## Mus musculus Beta-klotho (Klb) [Q99N32]

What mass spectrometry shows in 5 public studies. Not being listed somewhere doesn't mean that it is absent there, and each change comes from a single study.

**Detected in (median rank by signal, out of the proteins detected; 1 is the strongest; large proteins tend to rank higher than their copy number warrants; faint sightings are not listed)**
• muscle stem cells: #2200 of 6900 (1 study)
• liver: #3900 of 8600 (3 studies, 3500 to 6000)

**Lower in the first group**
• wild-type C. rodentium-attached cells (6 dpi) vs uninfected [EpCAM+ colonic epithelial cells sorted from distal colon of C57BL/6 mice]: 3.6× (n=3)
• CRM12 C. rodentium-attached cells (6 dpi) vs uninfected [EpCAM+ colonic epithelial cells sorted from distal colon of C57BL/6 mice]: 2× (n=3)